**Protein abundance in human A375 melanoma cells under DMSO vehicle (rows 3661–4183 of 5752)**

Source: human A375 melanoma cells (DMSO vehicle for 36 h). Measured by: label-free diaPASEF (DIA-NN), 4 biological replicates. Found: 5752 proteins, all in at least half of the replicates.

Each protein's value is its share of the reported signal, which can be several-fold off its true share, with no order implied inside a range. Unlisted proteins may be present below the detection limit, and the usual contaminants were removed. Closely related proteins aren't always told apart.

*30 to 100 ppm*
Iron-sulfur clusters transporter ABCB7, mitochondrial (ABCB7)
ATP-binding cassette sub-family C member 4 (ABCC4)
Alpha/beta hydrolase domain-containing protein 17B (ABHD17B)
Monoacylglycerol lipase ABHD6 (ABHD6)
Tyrosine-protein kinase ABL2 (ABL2)
Acyl-CoA-binding domain-containing protein 6 (ACBD6)
Long-chain-fatty-acid--CoA ligase 1 (ACSL1)
Acylphosphatase-1 (ACYP1)
AF4/FMR2 family member 4 (AFF4)
Arf-GAP with GTPase, ANK repeat and PH domain-containing protein 3 (AGAP3)
Protein argonaute-2 (AGO2)
1-acyl-sn-glycerol-3-phosphate acyltransferase alpha (AGPAT1)
Agrin (AGRN)
Type-1 angiotensin II receptor-associated protein (AGTRAP)
A-kinase anchor protein 17A (AKAP17A)
Aldo-keto reductase family 1 member C2 (AKR1C2)
RAC-alpha serine/threonine-protein kinase (AKT1)
5-aminolevulinate synthase, non-specific, mitochondrial (ALAS1)
Dol-P-Glc:Glc(2)Man(9)GlcNAc(2)-PP-Dol alpha-1,2-glucosyltransferase (ALG10/ALG10B)
RNA demethylase ALKBH5 (ALKBH5)
N-acetylglucosamine-6-phosphate deacetylase (AMDHD2)
Anaphase-promoting complex subunit 2 (ANAPC2)
Ankyrin repeat and KH domain-containing protein 1 (ANKHD1)
Ankyrin repeat domain-containing protein 50 (ANKRD50)
Arf-GAP with Rho-GAP domain, ANK repeat and PH domain-containing protein 3 (ARAP3)
Cotranscriptional regulator ARB2A (ARB2A)
Rho GTPase-activating protein 12 (ARHGAP12)
Rho GTPase-activating protein 35 (ARHGAP35)
Rho GTPase-activating protein 5 (ARHGAP5)
Rho guanine nucleotide exchange factor 11 (ARHGEF11)
Actin-related protein 2/3 complex subunit 1A (ARPC1A)
Actin-related protein 2/3 complex subunit 1B (ARPC1B)
Arpin (ARPIN)
Acid ceramidase (ASAH1)
Tether containing UBX domain for GLUT4 (ASPSCR1)
Activating transcription factor 7-interacting protein 1 (ATF7IP)
Atlastin-2 (ATL2)
Calcium-transporting ATPase type 2C member 1 (ATP2C1)
V-type proton ATPase subunit S1 (ATP6AP1)
V-type proton ATPase subunit D (ATP6V1D)
V-type proton ATPase subunit F (ATP6V1F)
Serine/threonine-protein kinase ATR (ATR)
Ataxin-3 (ATXN3)
Aurora kinase B (AURKB)
Tyrosine-protein kinase receptor UFO (AXL)
BAG family molecular chaperone regulator 1 (BAG1)
Bromodomain adjacent to zinc finger domain protein 2A (BAZ2A)
2-oxoisovalerate dehydrogenase subunit alpha, mitochondrial (BCKDHA)
Branched-chain alpha-ketoacid dehydrogenase kinase (BCKDK)
B-cell lymphoma/leukemia 10 (BCL10)
Beclin-1 (BECN1)
BET1-like protein (BET1L)
Bridging integrator 3 (BIN3)
Breast cancer metastasis-suppressor 1-like protein (BRMS1L)
18S rRNA (guanine-N(7))-methyltransferase (BUD23)
UPF0690 protein C1orf52 (C1orf52)
Calcium/calmodulin-dependent protein kinase type IV (CAMK4)
Peripheral plasma membrane protein CASK (CASK)
Cystathionine beta-synthase (CBS)
Coiled-coil domain-containing protein 22 (CCDC22)
Coiled-coil domain-containing protein 9B (CCDC9B)
Copper chaperone for superoxide dismutase (CCS)
Membrane cofactor protein (CD46)
CD70 antigen (CD70)
Ubiquitin-conjugating enzyme E2 R1 (CDC34)
CDKN2AIP N-terminal-like protein (CDKN2AIPNL)
Chromodomain Y-like protein (CDYL)
CCAAT/enhancer-binding protein beta (CEBPB)
Centromere protein H (CENPH)
Centrosomal protein 43 (CEP43)
Centrin-3 (CETN3)
Cilia- and flagella-associated protein 36 (CFAP36)
Cofilin-2 (CFL2)
CGG triplet repeat-binding protein 1 (CGGBP1)
MICOS complex subunit MIC25 (CHCHD6)
Chromodomain-helicase-DNA-binding protein 1 (CHD1)
Serine/threonine-protein kinase Chk1 (CHEK1)
Rab proteins geranylgeranyltransferase component A 2 (CHML)
Charged multivesicular body protein 1a (CHMP1A)
Chondroitin sulfate synthase 2 (CHPF)
Cytosolic iron-sulfur assembly component 2A (CIAO2A)
Chloride channel CLIC-like protein 1 (CLCC1)
H(+)/Cl(-) exchange transporter 7 (CLCN7)
CAP-Gly domain-containing linker protein 1 (CLIP1)
Calmin (CLMN)
Carboxymethylenebutenolidase homolog (CMBL)
CCR4-NOT transcription complex subunit 10 (CNOT10)
CCR4-NOT transcription complex subunit 8 (CNOT8)
Contactin-associated protein 1 (CNTNAP1)
Cytochrome c oxidase assembly factor 4 homolog, mitochondrial (COA4)
Conserved oligomeric Golgi complex subunit 1 (COG1)
Conserved oligomeric Golgi complex subunit 5 (COG5)
Conserved oligomeric Golgi complex subunit 7 (COG7)
Conserved oligomeric Golgi complex subunit 8 (COG8)
Collagen alpha-1(IV) chain (COL4A1)
Collagen alpha-1(VI) chain (COL6A1)
COMM domain-containing protein 1 (COMMD1)
COMM domain-containing protein 2 (COMMD2)
COMM domain-containing protein 4 (COMMD4)
COMM domain-containing protein 5 (COMMD5)
COMM domain-containing protein 6 (COMMD6)
COMM domain-containing protein 9 (COMMD9)
2-methoxy-6-polyprenyl-1,4-benzoquinol methylase, mitochondrial (COQ5)
NADPH-dependent 3-demethoxyubiquinone 3-hydroxylase, mitochondrial (COQ7)
Ubiquinone biosynthesis protein COQ9, mitochondrial (COQ9)
Cytochrome c oxidase subunit 6C (COX6C)
Cytochrome c oxidase subunit 7C, mitochondrial (COX7C)
Carnitine O-acetyltransferase (CRAT)
Cyclic AMP-responsive element-binding protein 1 (CREB1)
Casein kinase I isoform epsilon (CSNK1E)
Cytoplasmic tRNA 2-thiolation protein 2 (CTU2)
Protein CUSTOS (CUSTOS)
Pre-mRNA-splicing factor CWC25 homolog (CWC25)
Cytochrome b5 (CYB5A)
D-2-hydroxyglutarate dehydrogenase, mitochondrial (D2HGDH)
Diacylglycerol lipase-beta (DAGLB)
Death domain-associated protein 6 (DAXX)
DDB1- and CUL4-associated factor 8 (DCAF8)
L-xylulose reductase (DCXR)
N(G),N(G)-dimethylarginine dimethylaminohydrolase 1 (DDAH1)
Probable ATP-dependent RNA helicase DDX28 (DDX28)
2-oxoadipate dehydrogenase complex component E1 (DHTKD1)
ATP-dependent RNA helicase DHX33 (DHX33)
Probable ATP-dependent RNA helicase DHX40 (DHX40)
Disks large-associated protein 4 (DLGAP4)
DnaJ homolog subfamily B member 4 (DNAJB4)
Mitochondrial import inner membrane translocase subunit TIM14 (DNAJC19)
Diphthine methyl ester synthase (DPH5)
Dpy-19 like C-mannosyltransferase 1 (DPY19L1)
Dual specificity protein phosphatase 4 (DUSP4)
Segment polarity protein dishevelled homolog DVL-2 (DVL2)
ER degradation-enhancing alpha-mannosidase-like protein 3 (EDEM3)
Erythroid differentiation-related factor 1 (EDRF1)
Selenocysteine-specific elongation factor (EEFSEC)
EH domain-containing protein 3 (EHD3)
Histone-lysine N-methyltransferase EHMT1 (EHMT1)
Histone-lysine N-methyltransferase EHMT2 (EHMT2)
eIF-2-alpha kinase GCN2 (EIF2AK4)
Eukaryotic initiation factor 4A-II (EIF4A2)
Eukaryotic translation initiation factor 4E-binding protein 1 (EIF4EBP1)
RNA polymerase II elongation factor ELL (ELL)
ER membrane protein complex subunit 8 (EMC8)
Epithelial membrane protein 3 (EMP3)
Endonuclease domain-containing 1 protein (ENDOD1)
Ephrin type-A receptor 3 (EPHA3)
Epoxide hydrolase 1 (EPHX1)
GTPase Era, mitochondrial (ERAL1)
General transcription and DNA repair factor IIH helicase subunit XPD (ERCC2)
Steroid hormone receptor ERR1 (ESRRA)
Exocyst complex component 2 (EXOC2)
Exocyst complex component 5 (EXOC5)
Exocyst complex component 8 (EXOC8)
Nuclease EXOG, mitochondrial (EXOG)
Protein phosphatase EYA3 (EYA3)
Histone-lysine N-methyltransferase EZH2 (EZH2)
Protein NOXP20 (FAM114A1)
Fanconi anemia group D2 protein (FANCD2)
Squalene synthase (FDFT1)
Adrenodoxin, mitochondrial (FDX1)
Fermitin family homolog 1 (FERMT1)
Acyl-coenzyme A diphosphatase FITM2 (FITM2)
FAD synthase (FLAD1)
Fragile X messenger ribonucleoprotein 1 (FMR1)
Formin-binding protein 4 (FNBP4)
Fibronectin type-III domain-containing protein 3A (FNDC3A)
Protein farnesyltransferase/geranylgeranyltransferase type-1 subunit alpha (FNTA)
Focadhesin (FOCAD)
Fos-related antigen 1 (FOSL1)
40S small subunit processome assembly factor 1 (FSAF1)
Fibronectin type III and SPRY domain-containing protein 1 (FSD1)
UAP56-interacting factor (FYTTD1)
GA-binding protein subunit beta-1 (GABPB1)
Glutaryl-CoA dehydrogenase, mitochondrial (GCDH)
Ribosome-releasing factor 2, mitochondrial (GFM2)
ADP-ribosylation factor-binding protein GGA2 (GGA2)
DNA replication complex GINS protein PSF1 (GINS1)
DNA replication complex GINS protein SLD5 (GINS4)
mRNA export factor GLE1 (GLE1)
Glomulin (GLMN)
Glutaredoxin-related protein 5, mitochondrial (GLRX5)
Glycosyltransferase 8 domain-containing protein 1 (GLT8D1)
GDP-mannose 4,6 dehydratase (GMDS)
Glucosamine-6-phosphate deaminase 2 (GNPDA2)
Golgin subfamily A member 7 (GOLGA7)
Golgi phosphoprotein 3-like (GOLPH3L)
Golgi SNAP receptor complex member 1 (GOSR1)
G patch domain-containing protein 11 (GPATCH11)
G patch domain-containing protein 8 (GPATCH8)
GPN-loop GTPase 3 (GPN3)
G-protein-signaling modulator 1 (GPSM1)
GrpE protein homolog 2, mitochondrial (GRPEL2)
GSK3B-interacting protein (GSKIP)
Glutathione S-transferase theta-1 (GSTT1)
5-taurinomethyluridine-[tRNA] synthase subunit GTPB3, mitochondrial (GTPBP3)
HAUS augmin-like complex subunit 7 (HAUS7)
HAUS augmin-like complex subunit 8 (HAUS8)
Haloacid dehalogenase-like hydrolase domain-containing protein 2 (HDHD2)
HEAT repeat-containing protein 6 (HEATR6)
Heme-binding protein 1 (HEBP1)
E3 ubiquitin-protein ligase HECTD3 (HECTD3)
Methyltransferase HEMK2 (HEMK2)
E3 ubiquitin-protein ligase HERC2 (HERC2)
Huntingtin-interacting protein 1-related protein (HIP1R)
HLA class II histocompatibility antigen, DM beta chain (HLA-DMB)
High mobility group protein 20A (HMG20A)
Hyaluronan mediated motility receptor (HMMR)
Homer protein homolog 3 (HOMER3)
Protein Hook homolog 3 (HOOK3)
Histone PARylation factor 1 (HPF1)
3-keto-steroid reductase/17-beta-hydroxysteroid dehydrogenase 7 (HSD17B7)
Inactive hydroxysteroid dehydrogenase-like protein 1 (HSDL1)
Heat shock 70 kDa protein 4L (HSPA4L)
Protein HTATIP2 (HTATIP2)
Interferon-induced 35 kDa protein (IFI35)
Inner centromere protein (INCENP)
Inositol polyphosphate 4-phosphatase type II (INPP4B)
Integrator complex subunit 1 (INTS1)
Integrator complex subunit 2 (INTS2)
Integrator complex subunit 5 (INTS5)
Integrator complex subunit 7 (INTS7)
Ubiquitin-like protein ISG15 (ISG15)
Integrin alpha-1 (ITGA1)
Influenza virus NS1A-binding protein (IVNS1ABP)
KN motif and ankyrin repeat domain-containing protein 2 (KANK2)
Histone acetyltransferase (KAT7)
E3 ubiquitin-protein ligase KCMF1 (KCMF1)
BTB/POZ domain-containing protein KCTD1 (KCTD1)
Lysine-specific demethylase 2A (KDM2A)
Kinesin-like protein KIF15 (KIF15)
Kinesin-like protein KIF1B (KIF1B)
Kinesin-associated protein 3 (KIFAP3)
Kin of IRRE-like protein 1 (KIRREL1)
Kinesin light chain 4 (KLC4)
Kelch domain-containing protein 4 (KLHDC4)
Histone-lysine N-methyltransferase 2A (KMT2A)
Protein KTI12 homolog (KTI12)
Kynurenine--oxoglutarate transaminase 3 (KYAT3)
Neural cell adhesion molecule L1 (L1CAM)
Trans-3-hydroxy-L-proline dehydratase (L3HYPDH)
tRNA wybutosine-synthesizing protein 4 (LCMT2)
LIM domain-binding protein 1 (LDB1)
LIM and calponin homology domains-containing protein 1 (LIMCH1)
LIM and cysteine-rich domains protein 1 (LMCD1)
Endoplasmic reticulum junction formation protein lunapark (LNPK)
Lysophospholipid acyltransferase LPCAT4 (LPCAT4)
Leucine-rich repeat and calponin homology domain-containing protein 1 (LRCH1)
Leucine-rich repeat-containing protein 57 (LRRC57)
Volume-regulated anion channel subunit LRRC8A (LRRC8A)
E3 ubiquitin-protein ligase LRSAM1 (LRSAM1)
Tyrosine-protein kinase Lyn (LYN)
LysM and putative peptidoglycan-binding domain-containing protein 2 (LYSMD2)
E3 ubiquitin-protein transferase MAEA (MAEA)
Mitogen-activated protein kinase kinase kinase 7 (MAP3K7)
E3 ubiquitin-protein ligase MARCHF5 (MARCHF5)
Mediator of DNA damage checkpoint protein 1 (MDC1)
Male-enhanced antigen 1 (MEA1)
Mediator of RNA polymerase II transcription subunit 17 (MED17)
Mediator of RNA polymerase II transcription subunit 24 (MED24)
Mediator of RNA polymerase II transcription subunit 27 (MED27)
Mediator of RNA polymerase II transcription subunit 30 (MED30)
Melanotransferrin (MELTF)
Menin (MEN1)
tRNA (guanine-N(7)-)-methyltransferase (METTL1)
[F-actin]-monooxygenase MICAL3 (MICAL3)
Protein MON2 homolog (MON2)
MORC family CW-type zinc finger protein 3 (MORC3)
Mortality factor 4-like protein 2 (MORF4L2)
Mitochondrial pyruvate carrier 2 (MPC2)
Large ribosomal subunit protein uL30m (MRPL30)
Large ribosomal subunit protein mL51 (MRPL51)
Small ribosomal subunit protein uS2m (MRPS2)
Microtubule cross-linking factor 2 (MTCL2)
Translation initiation factor IF-2, mitochondrial (MTIF2)
Phosphatidylinositol-3-phosphate phosphatase MTMR1 (MTMR1)
Phosphatidylinositol-3,5-bisphosphate 3-phosphatase MTMR14 (MTMR14)
Phosphatidylinositol-3,5-bisphosphate 3-phosphatase MTMR2 (MTMR2)
Phosphatidylinositol-3,5-bisphosphate 3-phosphatase MTMR6 (MTMR6)
Poly(A) RNA polymerase, mitochondrial (MTPAP)
Metaxin-3 (MTX3)
Matrix-remodeling-associated protein 7 (MXRA7)
Myosin light chain 6B (MYL6B)
Asparaginyl-tRNA synthetase (NARS2)
Nibrin (NBN)
NCK-interacting protein with SH3 domain (NCKIPSD)
Nucleolus and neural progenitor protein (NEPRO)
NF-kappa-B inhibitor beta (NFKBIB)
NF-X1-type zinc finger protein NFXL1 (NFXL1)
NF-kappa-B-activating protein (NKAP)
Nucleoside diphosphate kinase 3 (NME3)
Nucleoside diphosphate kinase homolog 7 (NME7)
N-myc-interactor (NMI)
Nitric oxide-associated protein 1 (NOA1)
Nucleolar protein 12 (NOL12)
U3 small nucleolar RNA-associated protein NOL7 (NOL7)
NPC intracellular cholesterol transporter 1 (NPC1)
NPC intracellular cholesterol transporter 2 (NPC2)
Neuroplastin (NPTN)
Nuclear respiratory factor 1 (NRF1)
Kinetochore-associated protein NSL1 homolog (NSL1)
Non-structural maintenance of chromosomes element 4 homolog A (NSMCE4A)
Endonuclease III-like protein 1 (NTHL1)
NEDD8 ultimate buster 1 (NUB1)
Nucleotide triphosphate diphosphatase NUDT15 (NUDT15)
Tudor-interacting repair regulator protein (NUDT16L1)
Protein numb homolog (NUMB)
Nucleoporin NUP42 (NUP42)
NTF2-related export protein 1 (NXT1)
Inositol polyphosphate 5-phosphatase OCRL (OCRL)
Origin recognition complex subunit 2 (ORC2)
Origin recognition complex subunit 3 (ORC3)
Origin recognition complex subunit 5 (ORC5)
OTU domain-containing protein 5 (OTUD5)
Mitochondrial inner membrane protein OXA1L (OXA1L)
Proteasomal ATPase-associated factor 1 (PAAF1)
Serine/threonine-protein kinase PAK 1 (PAK1)
4'-phosphopantetheine phosphatase (PANK4)
Protein mono-ADP-ribosyltransferase PARP4 (PARP4)
Protein PAT1 homolog 1 (PATL1)
POZ-, AT hook-, and zinc finger-containing protein 1 (PATZ1)
PAX3- and PAX7-binding protein 1 (PAXBP1)
Pre-B-cell leukemia transcription factor-interacting protein 1 (PBXIP1)
Propionyl-CoA carboxylase beta chain, mitochondrial (PCCB)
mRNA (2'-O-methyladenosine-N(6)-)-methyltransferase (PCIF1)
Pericentrin (PCNT)
Ethanolamine-phosphate cytidylyltransferase (PCYT2)
PDZ and LIM domain protein 2 (PDLIM2)
Phosphatase and actin regulator 4 (PHACTR4)
Phosphatidylinositol 4-kinase beta (PI4KB)
E3 SUMO-protein ligase PIAS2 (PIAS2)
Peptidyl-prolyl cis-trans isomerase NIMA-interacting 1 (PIN1)
Phosphatidylinositol 5-phosphate 4-kinase type-2 beta (PIP4K2B)
PITH domain-containing protein 1 (PITHD1)
Putative phospholipase B-like 2 (PLBD2)
5'-3' exonuclease PLD3 (PLD3)
Serine/threonine-protein kinase PLK1 (PLK1)
Phospholipid phosphatase 2 (PLPP2)
Phospholipid scramblase 1 (PLSCR1)
Phospholipid transfer protein (PLTP)
Plexin-A1 (PLXNA1)
Plexin-B2 (PLXNB2)
Mismatch repair endonuclease PMS2 (PMS2)
Protein O-glucosyltransferase 3 (POGLUT3)
DNA polymerase alpha subunit B (POLA2)
DNA polymerase epsilon subunit 2 (POLE2)
DNA-directed RNA polymerase I subunit RPA49 (POLR1E)
DNA-directed RNA polymerase I subunit RPA43 (POLR1F)
Ribonuclease P protein subunit p29 (POP4)
Ribonuclease P/MRP protein subunit POP5 (POP5)
Peptidyl-prolyl cis-trans isomerase G (PPIG)
Phostensin (PPP1R18)
Calcineurin subunit B type 1 (PPP3R1)
Serine/threonine-protein phosphatase 4 regulatory subunit 1 (PPP4R1)
Serine/threonine-protein phosphatase 4 regulatory subunit 3B (PPP4R3B)
Serine/threonine-protein phosphatase 6 catalytic subunit (PPP6C)
Serine/threonine-protein phosphatase 6 regulatory subunit 1 (PPP6R1)
Prolyl endopeptidase-like (PREPL)
DNA primase small subunit (PRIM1)
Interferon-inducible double-stranded RNA-dependent protein kinase activator A (PRKRA)
Mitochondrial ribonuclease P catalytic subunit (PRORP)
Protein PRRC2B (PRRC2B)
Proteasome subunit beta type-9 (PSMB9)
26S proteasome non-ATPase regulatory subunit 10 (PSMD10)
Proteasome assembly chaperone 3 (PSMG3)
Inactive tyrosine-protein kinase 7 (PTK7)
Tyrosine-protein phosphatase non-receptor type 9 (PTPN9)
Pyrroline-5-carboxylate reductase 3 (PYCR3)
Ras-related protein Rab-22A (RAB22A)
Ras-related protein Rab-9A (RAB9A)
Rab9 effector protein with kelch motifs (RABEPK)
Rab-like protein 3 (RABL3)
Rac GTPase-activating protein 1 (RACGAP1)
Retinoic acid-induced protein 1 (RAI1)
Ras-related protein Ral-B (RALB)
Ran-binding protein 9 (RANBP9)
Rap guanine nucleotide exchange factor 6 (RAPGEF6)
Ras GTPase-activating protein 3 (RASA3)
RNA-binding protein 33 (RBM33)
RNA-binding protein 6 (RBM6)
Retinol dehydrogenase 13 (RDH13)
DNA-binding protein RFX5 (RFX5)
Rho-related GTP-binding protein RhoC (RHOC)
Ribonuclease H2 subunit A (RNASEH2A)
E3 ubiquitin-protein ligase RNF113A (RNF113A)
E3 ubiquitin-protein ligase RNF14 (RNF14)
E3 ubiquitin-protein ligase RNF31 (RNF31)
Rho-associated protein kinase 1 (ROCK1)
Ribulose-phosphate 3-epimerase (RPE)
Ribonuclease P protein subunit p25 (RPP25)
Regulation of nuclear pre-mRNA domain-containing protein 1A (RPRD1A)
Ribosomal protein S6 kinase beta-1 (RPS6KB1)
Regulatory-associated protein of mTOR (RPTOR)
Pseudouridylate synthase RPUSD2 (RPUSD2)
Lysine-specific demethylase RSBN1L (RSBN1L)
Selenocysteine lyase (SCLY)
Protein SCO1 homolog, mitochondrial (SCO1)
Protein sel-1 homolog 1 (SEL1L)
Sideroflexin-4 (SFXN4)
SAGA-associated factor 29 (SGF29)
Sphingosine-1-phosphate lyase 1 (SGPL1)
SH3 domain-binding protein 1 (SH3BP1)
Sigma non-opioid intracellular receptor 1 (SIGMAR1)
SLAIN motif-containing protein 2 (SLAIN2)
Histone RNA hairpin-binding protein (SLBP)
Excitatory amino acid transporter 3 (SLC1A1)
Neutral amino acid transporter A (SLC1A4)
Proton-coupled zinc antiporter SLC30A1 (SLC30A1)
Solute carrier family 35 member E1 (SLC35E1)
Zinc transporter ZIP10 (SLC39A10)
Sodium-dependent multivitamin transporter (SLC5A6)
Schlafen family member 5 (SLFN5)
Sarcolemmal membrane-associated protein (SLMAP)
Structural maintenance of chromosomes protein 6 (SMC6)
Structural maintenance of chromosomes flexible hinge domain-containing protein 1 (SMCHD1)
Nonsense-mediated mRNA decay factor SMG9 (SMG9)
Protein-lysine N-trimethyltransferase SMYD5 (SMYD5)
U4/U6.U5 small nuclear ribonucleoprotein 27 kDa protein (SNRNP27)
Sorting nexin-17 (SNX17)
Sorting nexin-33 (SNX33)
Sorting nexin-8 (SNX8)
Vinexin (SORBS3)
Kinetochore protein Spc24 (SPC24)
28S rRNA (uridine-N(3))-methyltransferase (SPOUT1)
Protein SPT2 homolog (SPTY2D1)
S1 RNA-binding domain-containing protein 1 (SRBD1)
Splicing regulatory glutamine/lysine-rich protein 1 (SREK1)
Microtubule nucleation factor SSNA1 (SSNA1)
CMP-N-acetylneuraminate-beta-galactosamide-alpha-2,3-sialyltransferase 4 (ST3GAL4)
Cohesin subunit SA-2 (STAG2)
AMSH-like protease (STAMBPL1)
Double-stranded RNA-binding protein Staufen homolog 2 (STAU2)
Receptor for retinol uptake STRA6 (STRA6)
Striatin-interacting protein 1 (STRIP1)
Striatin-4 (STRN4)
Syntaxin-6 (STX6)
Syntaxin-8 (STX8)
SUN domain-containing protein 1 (SUN1)
Surfeit locus protein 1 (SURF1)
Surfeit locus protein 6 (SURF6)
Pre-mRNA-splicing factor SYF2 (SYF2)
Synaptophysin-like protein 1 (SYPL1)
Antigen peptide transporter 1 (TAP1)
Tapasin (TAPBP)
RISC-loading complex subunit TARBP2 (TARBP2)
Protein TASOR (TASOR)
TBC1 domain family member 10B (TBC1D10B)
TBC1 domain family member 9B (TBC1D9B)
TATA box-binding protein-like 1 (TBPL1)
Transcription factor 7-like 2 (TCF7L2)
Terminal nucleotidyltransferase 4B (TENT4B)
Transcription factor Dp-1 (TFDP1)
Trimethylguanosine synthase (TGS1)
THAP domain-containing protein 11 (THAP11)
Cytotoxic granule associated RNA binding protein TIA1 (TIA1)
Protein timeless homolog (TIMELESS)
TIMELESS-interacting protein (TIPIN)
Thymidine kinase, cytosolic (TK1)
Transducin-like enhancer protein 1 (TLE1)
Transmembrane 9 superfamily member 4 (TM9SF4)
Transmembrane emp24 domain-containing protein 1 (TMED1)
Protein TMED8 (TMED8)
Transmembrane protein 128 (TMEM128)
Transmembrane protein 245 (TMEM245)
Mechanosensitive cation channel TMEM63A (TMEM63A)
Transmembrane protein 87A (TMEM87A)
TATA element modulatory factor (TMF1)
Thymosin beta-10 (TMSB10)
Transmembrane and ubiquitin-like domain-containing protein 1 (TMUB1)
Target of Myb1 membrane trafficking protein (TOM1)
TOM1-like protein 1 (TOM1L1)
Torsin-1B (TOR1B)
EKC/KEOPS complex subunit TP53RK (TP53RK)
Thiopurine S-methyltransferase (TPMT)
Trafficking protein particle complex subunit 2-like protein (TRAPPC2L)
Trafficking protein particle complex subunit 4 (TRAPPC4)
TP53-regulated inhibitor of apoptosis 1 (TRIAP1)
Transcription intermediary factor 1-alpha (TRIM24)
Zinc finger protein RFP (TRIM27)
E3 ubiquitin-protein ligase TRIM65 (TRIM65)
tRNA dimethylallyltransferase (TRIT1)
tRNA (adenine(58)-N(1))-methyltransferase catalytic subunit TRMT61A (TRMT61A)
tRNA-splicing endonuclease subunit Sen15 (TSEN15)
tRNA-splicing endonuclease subunit Sen34 (TSEN34)
Tetraspanin-14 (TSPAN14)
Tetratricopeptide repeat protein 19, mitochondrial (TTC19)
Tetratricopeptide repeat protein 5 (TTC5)
Speckle targeted PIP5K1A-regulated poly(A) polymerase (TUT1)
Terminal uridylyltransferase 4 (TUT4)
Thioredoxin-interacting protein (TXNIP)
Thioredoxin reductase 2, mitochondrial (TXNRD2)
tRNA wybutosine-synthesizing protein 3 homolog (TYW3)
Uveal autoantigen with coiled-coil domains and ankyrin repeats (UACA)
Uridine-cytidine kinase-like 1 (UCKL1)
Ceramide glucosyltransferase (UGCG)
Ubiquitin carboxyl-terminal hydrolase 12 (USP12)
Ubiquitin carboxyl-terminal hydrolase 3 (USP3)
Ubiquitin carboxyl-terminal hydrolase 8 (USP8)
Protein UXT (UXT)
Protein virilizer homolog (VIRMA)
Intermembrane lipid transfer protein VPS13A (VPS13A)
Vacuolar protein sorting-associated protein 18 homolog (VPS18)
Vacuolar protein sorting-associated protein 72 homolog (VPS72)
Visinin-like protein 1 (VSNL1)
Vesicle transport through interaction with t-SNAREs homolog 1B (VTI1B)
DNA repair protein complementing XP-C cells (XPC)
5'-3' exoribonuclease 1 (XRN1)
Xylulose kinase (XYLB)
Transcriptional coactivator YAP1 (YAP1)
Protein YIF1B (YIF1B)
Protein yippee-like 5 (YPEL5)
YTH domain-containing protein 1 (YTHDC1)
3'-5' RNA helicase YTHDC2 (YTHDC2)
Zinc finger CCCH domain-containing protein 13 (ZC3H13)
Zinc finger CCHC domain-containing protein 17 (ZCCHC17)
mRNA decay activator protein ZFP36L2 (ZFP36L2)
E3 ubiquitin-protein ligase ZFP91 (ZFP91)
Zinc finger MYM-type protein 3 (ZMYM3)
Zinc finger protein 148 (ZNF148)
Zinc finger protein 324A (ZNF324/ZNF324B)
Zinc finger protein 385A (ZNF385A)
Zinc finger protein 462 (ZNF462)
Zinc finger protein 593 (ZNF593)
Zinc-regulated GTPase metalloprotein activator 1A (ZNG1A)
Protein zwilch homolog (ZWILCH)